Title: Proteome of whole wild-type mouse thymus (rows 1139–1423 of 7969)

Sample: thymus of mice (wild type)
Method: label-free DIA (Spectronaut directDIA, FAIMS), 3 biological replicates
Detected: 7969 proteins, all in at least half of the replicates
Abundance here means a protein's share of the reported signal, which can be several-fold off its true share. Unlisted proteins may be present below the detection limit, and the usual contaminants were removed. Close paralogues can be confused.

rank	symbol	abundance (ppm)	detected in
1139	Hat1	110	3/3
1140	Aldh1l1	110	3/3
1141	Slc25a12	110	3/3
1142	Rfc4	110	3/3
1143	Rpa2	110	3/3
1144	Gna13	110	3/3
1145	Cdv3	110	3/3
1146	Cstf2	110	3/3
1147	Oxct1	110	3/3
1148	Septin6	110	3/3
1149	Creb1	110	3/3
1150	Mogs	110	3/3
1151	Abcf2	110	3/3
1152	Aldh6a1	110	3/3
1153	Cdk2	110	3/3
1154	Srp68	110	3/3
1155	Tubb2b	110	3/3
1156	Metap2	110	3/3
1157	Nup62	110	3/3
1158	Rab2a	110	3/3
1159	Col15a1	110	3/3
1160	Dhfr	110	3/3
1161	Dnajb1	110	3/3
1162	Prkca	110	3/3
1163	Eif5b	110	3/3
1164	Iars1	110	3/3
1165	Smarcc2	110	3/3
1166	Sec23b	110	3/3
1167	Clic4	110	3/3
1168	Get3	110	3/3
1169	Them6	110	3/3
1170	Rps6ka3	110	3/3
1171	Hdlbp	110	3/3
1172	Ptpn1	110	3/3
1173	Supt5h	100	3/3
1174	Uqcrq	100	3/3
1175	Rab27a	100	3/3
1176	Uqcr10	100	3/3
1177	Fga	100	3/3
1178	Ccar1	100	3/3
1179	Gps1	100	3/3
1180	Actbl2	100	3/3
1181	Tgfbi	100	3/3
1182	Prpf6	100	3/3
1183	Nop10	100	3/3
1184	Ubap2l	100	3/3
1185	Clint1	100	3/3
1186	Tpd52l2	100	3/3
1187	Atxn2l	100	3/3
1188	Crnkl1	100	3/3
1189	Cyfip1	100	3/3
1190	Mob1a	100	3/3
1191	Uhrf1	100	3/3
1192	Uchl3	100	3/3
1193	Sgta	100	3/3
1194	Uso1	100	3/3
1195	Plrg1	100	3/3
1196	Dhx8	100	3/3
1197	Btf3l4	100	3/3
1198	Acads	100	3/3
1199	Naa16	100	3/3
1200	Apbb1ip	100	3/3
1201	Des	100	3/3
1202	Srp54	100	3/3
1203	Vapa	100	3/3
1204	Plaa	100	3/3
1205	Ndufb3	100	3/3
1206	Hmgb3	100	3/3
1207	Cbfb	100	3/3
1208	Ndufs7	100	3/3
1209	Prpf3	100	3/3
1210	Gstm1	100	3/3
1211	Erp44	100	3/3
1212	Ybx1	100	3/3
1213	Atxn10	100	3/3
1214	Pygm	100	3/3
1215	Nup210	100	3/3
1216	Cox5a	100	3/3
1217	Son	100	3/3
1218	Casp6	100	3/3
1219	Actr1a	100	3/3
1220	Gdi1	99	3/3
1221	Lipa	99	3/3
1222	S100a10	99	3/3
1223	Acad9	99	3/3
1224	Lypla1	99	3/3
1225	Wbp2	99	3/3
1226	Mars1	98	3/3
1227	Pgp	98	3/3
1228	Srp72	98	3/3
1229	Bclaf1	98	3/3
1230	Cd8a	98	3/3
1231	Rfc3	98	3/3
1232	Cops4	98	3/3
1233	Ctnnb1	98	3/3
1234	Lars1	97	3/3
1235	Gcn1	97	3/3
1236	Dnajc3	97	3/3
1237	Cd3e	97	3/3
1238	Cpne3	97	3/3
1239	Sugt1	97	3/3
1240	Aip	97	3/3
1241	Epb41l2	97	3/3
1242	Cnot1	97	3/3
1243	Snrpb2	96	3/3
1244	Gatd3	96	3/3
1245	Aifm1	96	3/3
1246	Marcks	96	3/3
1247	Aqp1	96	3/3
1248	Dpm1	96	3/3
1249	Wbp11	96	3/3
1250	Smchd1	96	3/3
1251	Lonp1	96	3/3
1252	Arpp19	96	3/3
1253	Hibadh	96	3/3
1254	Ctsc	96	3/3
1255	Twf1	96	3/3
1256	Slmap	96	3/3
1257	Ap1m1	96	3/3
1258	Dnajb11	96	3/3
1259	Myo1c	96	3/3
1260	Ranbp3	95	3/3
1261	Rasal3	95	3/3
1262	Mrto4	95	3/3
1263	Gspt2	95	3/3
1264	Mcts1	95	3/3
1265	Dcn	95	3/3
1266	Ppm1g	95	3/3
1267	Nt5c	95	3/3
1268	Gpd1	95	3/3
1269	Nedd4	95	3/3
1270	Arhgef6	95	3/3
1271	Tomm34	95	3/3
1272	Ppil1	95	3/3
1273	Ndufa9	94	3/3
1274	Blmh	94	3/3
1275	Pbdc1	94	3/3
1276	Mpc2	94	3/3
1277	Stt3b	94	3/3
1278	Lrrc47	94	3/3
1279	Vta1	94	3/3
1280	Tomm40	94	3/3
1281	Btf3	94	3/3
1282	Ifi30	93	3/3
1283	Ctps1	93	3/3
1284	Kctd12	93	3/3
1285	Rbm25	93	3/3
1286	Mndal	93	3/3
1287	Nup155	93	3/3
1288	Ddx47	93	3/3
1289	Dpysl3	93	3/3
1290	Npl	93	3/3
1291	Yy1	93	3/3
1292	Dbnl	93	3/3
1293	Nudt5	93	3/3
1294	U2surp	93	3/3
1295	Eif1ax	92	3/3
1296	Cycs	92	3/3
1297	Tubb6	92	3/3
1298	Lman1	92	3/3
1299	Ostf1	92	3/3
1300	Pfdn1	92	3/3
1301	Aimp2	92	3/3
1302	Prpsap1	91	3/3
1303	Gltp	91	3/3
1304	Gusb	91	3/3
1305	Msra	91	3/3
1306	Lsm6	91	3/3
1307	Suclg2	91	3/3
1308	Mical1	91	3/3
1309	Sec11a	90	3/3
1310	Acsl1	90	3/3
1311	Atp2a3	90	3/3
1312	Chordc1	90	3/3
1313	Pqbp1	90	3/3
1314	Rfc5	90	3/3
1315	Ybx3	90	3/3
1316	Polr2c	90	3/3
1317	Tmem167a	90	3/3
1318	Lgals3bp	89	3/3
1319	Usp39	89	3/3
1320	Csde1	89	3/3
1321	Impdh1	89	3/3
1322	Aimp1	89	3/3
1323	Calm1/Calm2/Calm3	89	3/3
1324	Brd4	89	3/3
1325	Gm2a	89	3/3
1326	Sfxn1	89	3/3
1327	Prkcb	89	3/3
1328	Aars1	89	3/3
1329	Ndufb4	89	3/3
1330	Ppat	89	3/3
1331	Sec13	89	3/3
1332	H2-DMa	88	3/3
1333	Dnmt3a	88	3/3
1334	M6pr	88	3/3
1335	Alad	88	3/3
1336	Cavin1	88	3/3
1337	Ddx18	88	3/3
1338	Camk4	88	3/3
1339	Jup	88	3/3
1340	Pycr2	88	3/3
1341	Adprh	88	3/3
1342	Col4a2	88	3/3
1343	Ehd2	88	3/3
1344	Srp9	87	3/3
1345	Rbm12	87	3/3
1346	Mlec	87	3/3
1347	Pspc1	87	3/3
1348	Sepsecs	87	3/3
1349	Esyt2	87	3/3
1350	Eci1	87	3/3
1351	Crkl	87	3/3
1352	Lamp1	87	3/3
1353	Cltb	87	3/3
1354	Sart1	87	3/3
1355	Mapre3	87	3/3
1356	S100a4	87	3/3
1357	Vps25	87	3/3
1358	Mat2b	86	3/3
1359	Aldh18a1	86	3/3
1360	Isoc2a	86	3/3
1361	Ctss	86	3/3
1362	Icam1	86	3/3
1363	Kpna2	86	3/3
1364	Aldh3a1	86	3/3
1365	Pitrm1	86	3/3
1366	Stk4	86	3/3
1367	Tmx1	85	3/3
1368	Dynll1	85	3/3
1369	Tmod3	85	3/3
1370	Arf6	85	3/3
1371	Cpt1a	85	3/3
1372	Rsu1	85	3/3
1373	Mtch2	85	3/3
1374	Fubp3	85	3/3
1375	Qdpr	85	3/3
1376	Gtpbp1	85	3/3
1377	Dnpep	85	3/3
1378	Xpo5	84	3/3
1379	Was	84	3/3
1380	Hagh	84	3/3
1381	Prpf40a	84	3/3
1382	Atp5f1e	84	3/3
1383	Hspbp1	84	3/3
1384	Nmral1	84	3/3
1385	Eloc	84	3/3
1386	Tor1aip1	84	3/3
1387	Emd	84	3/3
1388	Vps13a	84	3/3
1389	Smarcd2	84	3/3
1390	Git2	84	3/3
1391	Hdgfl2	84	3/3
1392	Timm50	84	3/3
1393	Rab34	84	3/3
1394	Selenbp1	84	3/3
1395	Ubqln4	84	3/3
1396	Septin2	83	3/3
1397	Pdlim5	83	3/3
1398	Ikzf3	83	3/3
1399	Pml	83	3/3
1400	Gsto1	83	3/3
1401	Purb	83	3/3
1402	Wdr43	83	3/3
1403	Cep295	83	2/3
1404	Tmed2	83	3/3
1405	Tuba1c	83	3/3
1406	Cggbp1	83	3/3
1407	Stxbp2	83	3/3
1408	Scp2	83	3/3
1409	Snx2	83	3/3
1410	Tra2b	82	3/3
1411	Faf1	82	3/3
1412	Ndufa8	82	3/3
1413	Snx12	82	3/3
1414	Srsf11	82	3/3
1415	Mesd	82	3/3
1416	Pgm2	82	3/3
1417	Tpp1	82	3/3
1418	Sod2	82	3/3
1419	Polr2a	82	3/3
1420	Mug1	82	3/3
1421	Samhd1	82	3/3
1422	Ctnna1	82	3/3
1423	Isg20	82	3/3